## I79_004215 40S ribosomal protein SA, Cricetulus griseus [G3H215]

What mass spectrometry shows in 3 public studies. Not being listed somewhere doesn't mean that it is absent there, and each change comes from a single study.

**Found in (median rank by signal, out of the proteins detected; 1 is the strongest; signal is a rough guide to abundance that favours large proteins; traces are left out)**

- CHO-K1 cells [no. 1400 of 5000 (2 studies, 71 to 2700)]
- CHO-K1GS cells [no. 3200 of 4700 (1 study)]

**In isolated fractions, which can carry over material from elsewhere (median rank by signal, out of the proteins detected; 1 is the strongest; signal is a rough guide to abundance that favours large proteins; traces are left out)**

- CHO cells, culture medium [no. 380 of 1400 (1 study)]